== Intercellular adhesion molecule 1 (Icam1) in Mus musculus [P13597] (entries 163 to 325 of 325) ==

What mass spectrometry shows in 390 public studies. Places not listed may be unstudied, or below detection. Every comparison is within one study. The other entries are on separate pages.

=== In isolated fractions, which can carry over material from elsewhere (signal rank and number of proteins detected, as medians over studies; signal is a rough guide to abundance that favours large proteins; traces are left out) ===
- M1 myeloid leukemia cells, cell surface | rank 24 of 800 (1 study)
- splenic dendritic cells, plasma membrane | rank 59 of 1400 (1 study)
- cytotoxic T cells, extracellular vesicles | rank 53 of 1100 (2 studies, 51 to 55)
- embryonic fibroblasts, cell surface | rank 45 of 570 (1 study)
- blood serum, LDL | rank 45 of 400 (1 study)
- T-cell blasts, exosomes | rank 140 of 3100 (1 study)
- pancreatic cancer cells, cell surface | rank 75 of 590 (1 study)
- MH-S cells, extracellular vesicles | rank 250 of 4300 (1 study)
- lung, insoluble fraction | rank 180 of 2000 (1 study)
- COPI vesicles | rank 110 of 560 (1 study)
- blood serum, glycoprotein enrichment | rank 120 of 600 (1 study)
- lung, soluble fraction | rank 230 of 1900 (1 study)
- T-cell blasts, T-cell immunological synaptosomes | rank 320 of 3300 (1 study)
- induced regulatory T cells, cell surface | rank 290 of 2400 (1 study)
- blood serum, HDL | rank 160 of 610 (1 study)
- reprogrammed hepatocytes, culture medium | rank 290 of 1700 (1 study)
- lung, integral membranes | rank 360 of 2200 (1 study)
- bone marrow-derived dendritic cells, phagosomes | rank 400 of 2300 (1 study)
- lung, nuclear extract | rank 730 of 7400 (1 study)
- bone marrow, membranes | rank 790 of 8500 (1 study)
- spleen, integral membranes | rank 400 of 2200 (1 study)
- placenta, extracellular vesicles | rank 340 of 1200 (1 study)
- brain microvessels, microvascular fragments | rank 1100 of 9100 (1 study)
- RAW264.7 cells, phagosomes | rank 720 of 2800 (1 study)
- primary hepatocytes, culture medium | rank 840 of 2900 (1 study)
- gonadal white adipocytes, culture medium | rank 2000 of 6900 (1 study)

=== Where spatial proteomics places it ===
- plasma membrane | kidney, liver, E14TG2a cells

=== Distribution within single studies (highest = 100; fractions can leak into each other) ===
- right atrium 100, left atrium 77, right ventricle 33, left ventricle 26
- glomerular endothelial cells 100, mesangial cells 9, podocytes 6
- lung 100, spleen 1, thymus 1
- cultured microglia 100, BV-2 cells 29, microglia 15
- kidney 100, liver 67, brain 29
- lung 100, spleen 15, kidney 13, liver 11, down to brain 1
- sciatic nerve 100, paw skin 59, dorsal root ganglion 24, dorsal spinal cord 12
- fractions of 4T1 cells: motile vesicles 100, large extracellular vesicles 57, 2800 g pellet 55, small extracellular vesicles 51, down to blebbisomes 37

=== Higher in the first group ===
- high-fat diet vs normal chow diet [aorta arch of adult male Ldlr-/- mice]: 2.4-fold (n=5)
- LPS + IL-4 stimulation vs naive [primary B cells from mouse lymph nodes, activated in culture]: 4.4-fold (n=3)
- activated vs naive [primary B cells from mouse lymph nodes]: 5.3-fold (n=3)
- LPS and IL-4 (24 h) vs naive [CD19+ B cells sorted from lymph nodes of adult C57BL/6 mice]: 4.5-fold (n=3)
- anti-CD40 (40 h) vs naive [B cells purified from lymph nodes of adult C57BL/6 mice]: 7.3-fold (n=3)
- anti-CD40 + IL-4 (40 h) vs naive [B cells purified from lymph nodes of adult C57BL/6 mice]: 5.2-fold (n=3)
- anti-IgM (40 h) vs naive [B cells purified from lymph nodes of adult C57BL/6 mice]: 6.4-fold (n=3)
- anti-IgM + anti-CD40 (40 h) vs naive [B cells purified from lymph nodes of adult C57BL/6 mice]: 10-fold (n=3); this study has 2 more such comparisons
- Candida albicans infection vs naive, in wild-type mice [blood plasma of C57BL/6J wild-type mice]: 2.6-fold (n=6)
- yeast infection (72 h) vs naive, in wild-type mice [blood plasma of 8-week-old C57BL/6J wild-type mice]: 2.6-fold (n=6)
- 5 days after Trypanosoma brucei brucei infection vs before infection, in haptoglobin-knockout mice [blood plasma of haptoglobin-knockout mice]: 3.3-fold (n=4)
- 12 days after Trypanosoma brucei brucei infection vs before infection, in control Black mice [blood plasma of C57BL/6 (Black) mice]: 4.2-fold (n=3)
- 12 days after Trypanosoma brucei brucei infection vs before infection, in haptoglobin-knockout mice [blood plasma of haptoglobin-knockout mice]: 4-fold (n=3)
- Compound 27 Elovl1 inhibitor (5 days) vs vehicle [cytoplasmic fraction of bone marrow cells from INR leukemic mice co-cultured with bone marrow endothelial cells]: 2.9-fold (n=3)
- Compound 27 Elovl1 inhibitor (7 days) vs vehicle [membrane fraction of bone marrow cells from INR leukemic mice co-cultured with bone marrow endothelial cells]: 2.3-fold (n=3)
- LPS (6 h) vs untreated, wild type [bone marrow-derived macrophages from mice]: 6-fold (n=3)
- LPS (24 h) vs untreated, wild type [bone marrow-derived macrophages from mice]: 6.7-fold (n=3)
- LPS (48 h) vs untreated, wild type [bone marrow-derived macrophages from mice]: 6.5-fold (n=3)
- LPS vs untreated [bone marrow-derived macrophages of C57BL/6 mice differentiated in culture with CSF1]: 4.8-fold (n=3)
- LPS (10 ng/ml, 24 h) vs untreated [bone marrow-derived macrophages differentiated in vitro with M-CSF from C57BL/6J mice]: 3-fold (n=4)
- PGN4.9 nanoadjuvant vs no nanoadjuvant, in IL-4-polarised macrophages [bone marrow-derived macrophages from C57BL/6 mice differentiated in culture with M-CSF]: 3-fold (n=3)
- LPS vs unstimulated [neutrophil extracellular traps released by mouse bone marrow neutrophils]: 2.2-fold (n=3)
- high-fat diet vs normal chow diet [interscapular brown adipose tissue of mice]: 2.6-fold (n=4)
- interferon gamma vs untreated [cultured Kras-driven mouse cancer cells (PMXS vector control line)]: 1.4-fold (n=3)
- CD3/CD28 activation for 24 h vs non-stimulated, empty vector [primary CD4+ T cells from mice transduced with an empty vector]: 2.2-fold (n=4)
- CD3/CD28 activation for 48 h vs non-stimulated, empty vector [primary CD4+ T cells from mice transduced with an empty vector]: 2.4-fold (n=4)
- Ant2 knockout vs wild type [CD8 T cells from spleen of mice]: quantified only in Ant2 knockout (n=5)
- CD3/CD28 stimulation for 48 h vs not stimulated, Foxk1 knockout [CD8+ T cells from wild-type mice]: 1.5-fold (n=4)
- DSS colitis day 10 vs healthy [decellularized extracellular matrix of colon from mice]: 5.4-fold (n=5)
- wild-type C. rodentium-attached cells (6 dpi) vs uninfected [EpCAM+ colonic epithelial cells sorted from distal colon of C57BL/6 mice]: 3.4-fold (n=3)
- CRM12 C. rodentium-attached cells (6 dpi) vs uninfected [EpCAM+ colonic epithelial cells sorted from distal colon of C57BL/6 mice]: 2.7-fold (n=3)
- 4.5 h anti-CD3 restimulation vs IL-2 only, wild type [in vitro activated cytotoxic T lymphocytes from mouse, maintained in IL-2]: 1.9-fold (n=4)
- anti-CD3 restimulation (4.5 h) vs IL-2 maintained unstimulated, both untreated [mouse cytotoxic T lymphocytes (CD8+ effector T cells) expanded in culture]: 1.7-fold (n=4)
- treated vs untreated [distal colon of mice]: 2.6-fold (n=8)
- 8 weeks high-fat diet vs 8 weeks regular chow [epididymal visceral white adipose tissue of mice]: 11-fold (n=5)
- 4 weeks high-fat diet then 4 weeks chow vs 8 weeks regular chow [epididymal visceral white adipose tissue of mice]: 8.5-fold (n=5)
- heterozygous Chchd10 mutant knock-in vs wild type [heart tissue of mice]: 1.4-fold (n=4)
- Sindbis-eGFP vector (72 h) vs PBS injection [organotypic hippocampal slice cultures from C57BL/6 mouse pups]: quantified only in Sindbis 72 h (n=6)
- LPS (24 h) vs untreated, in wild type cells [immortalized adult-derived mouse microglial (IMG) cells]: 2.7-fold (n=3)
- LPS (24 h) vs untreated, in Kdm5b knockout cells [immortalized adult-derived mouse microglial (IMG) cells]: 2.8-fold (n=3)
- LPS (200 ng/ml, 8 h) vs untreated [immortalized bone marrow-derived macrophages (iBMDMs) from mouse]: 2.7-fold (n=4)
- LPS (6 h) vs untreated [immortalised bone marrow-derived macrophages (iBMDM) from mice, control sgRNA]: 2.5-fold (n=4)
- LPS (12 h) vs untreated [immortalised bone marrow-derived macrophages (iBMDM) from mice, control sgRNA]: 2.1-fold (n=4)
- LPS (6 h) vs untreated [immortalized mouse macrophages (wild type)]: 5.1-fold (n=3)
- LPS (24 h) vs untreated [immortalized mouse macrophages (wild type)]: 5-fold (n=3)
- LPS (6 h) vs untreated, in MARCKS knockout cells [immortalized mouse macrophages with CRISPR MARCKS knockout]: 3.5-fold (n=3)
- LPS (24 h) vs untreated, in MARCKS knockout cells [immortalized mouse macrophages with CRISPR MARCKS knockout]: 4.4-fold (n=3)
- wild-type Citrobacter rodentium infection vs uninfected [intestinal epithelial cells isolated from the colon of mice]: 1.4-fold (n=2)
- Mycobacterium tuberculosis infection (MOI 5, 24 h) vs uninfected [J774.2 mouse macrophage cells]: 2.9-fold (n=3)
- unilateral ureteral obstruction vs sham operation [kidney of adult mice]: 5.6-fold (n=5)
- 4 weeks vs 1 week of age [kidney of C57BL/6J mice]: 1.9-fold (n=10)
- sepsis-associated acute kidney injury vs sepsis without kidney injury, both 24 h after LPS [kidney of adult male C57BL/6 mice]: 1.7-fold (n=6)
- high-fat diet, L-NAME and chronic hypoxia vs standard chow diet [left ventricle of adult mice]: 1.6-fold (n=5)
- CDAHFD vs regular chow [liver of mice]: 1.7-fold (n=6)
- advanced NASH (fibrotic) vs normal [liver of mice]: 1.5-fold (n=8)
- high-fat diet with ethanol in drinking water vs untreated [peptidisc membrane protein library from liver of mice]: 2.4-fold (n=3)
- C26 tumour-bearing cachexia vs PBS control, both vehicle-treated [liver of adult male CD2F1 mice]: 2.3-fold (n=4)
- long-acting glucagon analogue vs vehicle, chow diet [liver of mice]: 2-fold (n=4)
- fast food-mimicking diet vs low-fat diet, both at 22 °C for 24 weeks [liver of adult male mice]: 2.3-fold (n=6)
- LPS vs saline control [lung of adult male C57BL/6 mice]: 1.7-fold (n=3)
- LPS plus insulin vs saline control [lung of adult male C57BL/6 mice]: 1.5-fold (n=3)
- Neisseria OMVs (50 µg/mL, 24 h) vs PBS [mouse macrophages in culture]: 3.1-fold (n=3)
- LPS (100 ng/ml, 24 h) vs untrained [macrophages differentiated in culture from mouse Hoxb8 progenitors with M-CSF]: 14-fold (n=4)
- poly(I:C) (10 µg/ml, 24 h) vs untrained [macrophages differentiated in culture from mouse Hoxb8 progenitors with M-CSF]: 22-fold (n=4)
- IL-4 vs untreated [cultured primary mouse mast cells]: 1.7-fold (n=4)
- IgE and IL-4 vs untreated [cultured primary mouse mast cells]: 2.1-fold (n=4)
- tirapazamine-resistant subline (kept in 5 µM tirapazamine) vs parental line [mouse MH22a hepatoma cells]: 2.2-fold (n=3)
- CpG vs mock [MutuDC dendritic cell line from mouse]: 2.9-fold (n=3)
- bafilomycin A1 vs mock [MutuDC dendritic cell line from mouse]: 3.2-fold (n=3)
- cerulein-induced acute pancreatitis vs sham [pancreas of mice]: 1.7-fold (n=6)
- RANKL vs no RANKL, both with M-CSF and arginine [preosteoclasts derived from mouse bone marrow cells cultured with M-CSF]: 2.6-fold (n=4)
- treated vs untreated [proximal colon of mice]: 1.5-fold (n=8)
- IFN-γ activation vs resting [phagosomes isolated from RAW264.7 mouse macrophages]: 5.4-fold (n=3)
- LPS vs untreated, in ROSA control knockout cells [RAW264.7-Dox-Cas9 mouse macrophage cells with Cas9 induced by doxycycline]: 1.8-fold (n=3)
- Pkp2 conditional knockout vs control [right ventricle of mice]: 1.4-fold (n=5)
- 14-week-old vs 4-week-old females [sciatic nerve of C57BL/6J mice]: 1.9-fold (n=3)
- imiquimod with vehicle gel vs vehicle gel only [back skin of adult mice]: 1.6-fold (n=6)
- 4 weeks vs 1 week of age [spleen of C57BL/6J mice]: 2.2-fold (n=10)
- hypoxia vs normoxia, wild type [murine T cells]: 3.6-fold (n=4)
- pathogenic Th2 (TSLP + anti-GITR) vs classical Th2 polarisation, in HDAC1 knockout cells [in vitro polarised CD4+ T cells from spleen and lymph nodes of mice]: 1.9-fold (n=4)
- old (20 months) vs young (3 months) [ventricular septum of male C57BL/6J mice]: 2.4-fold (n=5)
- IL-1β and IL-23 (psoriatic) vs IL-7 alone (homeostatic) [in vitro-expanded IL-17-producing γδ T cells from mouse lymph nodes]: 3-fold (n=12)

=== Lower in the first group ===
- TLR9 ligand added vs none, in wild-type B cells stimulated with anti-IgM and anti-CD40 [splenic CD23+ B cells from mice, purified and stimulated in vitro]: 2.2-fold (n=4)
- TLR9 ligand added vs none, in Rock1 knockout B cells stimulated with anti-IgM and anti-CD40 [splenic CD23+ B cells from mice, purified and stimulated in vitro]: 1.8-fold (n=4)
- CpdA with LPS vs LPS alone [bone marrow-derived macrophages of C57BL/6 mice differentiated in culture with CSF1]: 2-fold (n=3)
- Icam1 knockout vs control sgRNA, 24 h CD3 stimulation [CD8 T cells from OT-I/Cas9 mice, expanded in culture and re-stimulated with CD3 antibody]: 3.5-fold (n=3)
- C. rodentium-attached vs non-attached cells, wild-type infection at 6 dpi [EpCAM+ colonic epithelial cells sorted from distal colon of C57BL/6 mice]: 2.1-fold (n=3)
- C. rodentium-attached vs non-attached cells, CRM12 infection at 6 dpi [EpCAM+ colonic epithelial cells sorted from distal colon of C57BL/6 mice]: 1.7-fold (n=3)
- cycloheximide vs none, during 4.5 h anti-CD3 restimulation, wild type [in vitro activated cytotoxic T lymphocytes from mouse, maintained in IL-2]: 2.8-fold (n=4)
- actinomycin D vs DMSO in anti-CD3-stimulated cells (4 h) [in vitro-differentiated OT-I effector cytotoxic T lymphocytes from mouse splenocytes]: 1.8-fold (n=4)
- 6 h of epiblast-like cell induction vs untreated [mouse embryonic stem cells (E14TG2a) differentiated towards epiblast-like cells]: 1.7-fold (n=4)
- 24 h of epiblast-like cell induction vs untreated [mouse embryonic stem cells (E14TG2a) differentiated towards epiblast-like cells]: 4.3-fold (n=4)
- 48 h of epiblast-like cell induction vs untreated [mouse embryonic stem cells (E14TG2a) differentiated towards epiblast-like cells]: 9-fold (n=4)
- 72 h of epiblast-like cell induction vs untreated [mouse embryonic stem cells (E14TG2a) differentiated towards epiblast-like cells]: 11-fold (n=4)
- CHIR99021 only (PD0325901 withdrawn) for 1 day vs 2iL [mouse E14Tg2a embryonic stem cells]: 1.7-fold (n=3)
- CHIR99021 only (PD0325901 withdrawn) for 3 days vs 2iL [mouse E14Tg2a embryonic stem cells]: 1.6-fold (n=3)
- XO vs XX wild type [female 1.8 XX mouse embryonic stem cells]: 1.6-fold (n=6)
- 48 h vs 0 h [mouse embryonic stem cell-derived gastruloids]: 4-fold (n=3)
- 72 h vs 0 h [mouse embryonic stem cell-derived gastruloids]: quantified only in 0 h (n=3)
- 96 h vs 0 h [mouse embryonic stem cell-derived gastruloids]: quantified only in 0 h (n=3)
- 120 h vs 0 h [mouse embryonic stem cell-derived gastruloids]: quantified only in 0 h (n=3)
- Pam3CSK4 priming then transfected lipid IVa vs untreated [immortalized bone-marrow-derived macrophages from mice]: 2.1-fold (n=3)
- 32 °C vs 37 °C, both in 350 mOsm/l medium [quiescent primary lung fibroblasts from mice, grown to confluence in culture]: 1.3-fold (n=2)
- APP NL-G-F knock-in vs wild type, 12 months old [CD11b-positive microglia isolated from cerebrum of mice]: 1.8-fold (n=3)
- BB94 vs DMSO [conditioned medium of cultured pancreatic cancer cells derived from KPCP mouse tumors]: 1.9-fold (n=3)
- early pachytene vs zygotene spermatocytes [sorted male germ cells from mouse testis]: 2.8-fold (n=3)
- high-fat diet in low responders vs control diet [visceral white adipose tissue of adult male C57BL/6 mice]: 2-fold (n=6)

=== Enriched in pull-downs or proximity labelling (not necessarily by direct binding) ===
- lock-HRP conjugate vs unlinked lock and HRP mixture, on pMHC N4 probes [streptavidin pull-downs of biotin-tagged proteins from OT-1 CD8+ T cells on DNA tension probe surfaces presenting pMHC N4]: 4.2-fold (n=3)
- EU-labelled vs no-EU control, 2 h of NANOG degradation [EU-RNA click-chemistry pull-downs from mouse embryonic stem cells]: 2.3-fold (n=3)

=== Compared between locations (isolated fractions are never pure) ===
- MoVes vs small EVs [extracellular vesicles from mouse 4T1 breast cancer cells]: 2.2-fold higher (n=3)
- brain capillary fraction vs whole brain lysate [Mus musculus]: 19-fold higher (n=4)
- kidney vs brain [Mus musculus]: 5.2-fold higher (n=2)
- kidney vs brain [Mus musculus]: 3.4-fold higher (n=2)
- left atrium vs left ventricle [heart tissue of mice]: 2.9-fold higher (n=3)
- liver vs brain [Mus musculus]: 5.1-fold higher (n=2)
- liver vs brain [Mus musculus]: 2.3-fold higher (n=2)
- lung vs liver [Mus musculus membranes]: 71-fold higher (n=3)
- lung vs liver, ZT7 [Mus musculus nuclear extract]: 75-fold higher (n=3)
- mesangial cells vs endothelial cells [Mus musculus]: 9.6-fold lower (n=5)
- nucleus vs whole cell input [mouse neural stem cells]: 2.3-fold higher (n=4)
- podocytes vs endothelial cells [Mus musculus]: 17-fold lower (n=5)
- right atrium vs right ventricle [heart tissue of mice]: 2.9-fold higher (n=3)
- TIS vs parental cell lysate [Mus musculus T-cell blasts]: 25-fold higher (n=3)
- exosomes vs parental cell lysate [Mus musculus T-cell blasts]: 110-fold higher (n=3)
- TIS vs parental cell lysate [Mus musculus T-cell blasts]: 24-fold higher (n=3)
- exosomes vs parental cell lysate [Mus musculus T-cell blasts]: 54-fold higher (n=3)
- CD8+ vs CD4+ T-cell blast lysate [Mus musculus T-cell blasts]: 2.9-fold higher (n=3)
- tendon vs central muscle [soleus muscle of mice, dissected into parts]: quantified only in tendon (n=4)